Title: Clathrin heavy chain 1 (Os11g0104900) in Oryza sativa

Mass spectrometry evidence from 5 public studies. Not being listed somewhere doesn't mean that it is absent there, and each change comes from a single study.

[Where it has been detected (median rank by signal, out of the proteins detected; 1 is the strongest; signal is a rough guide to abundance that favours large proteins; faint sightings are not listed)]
anther [#48 of 1700 (1 study)]
seedling [#83 of 4200 (1 study)]
leaf [#470 of 7500 (3 studies, 270 to 610)]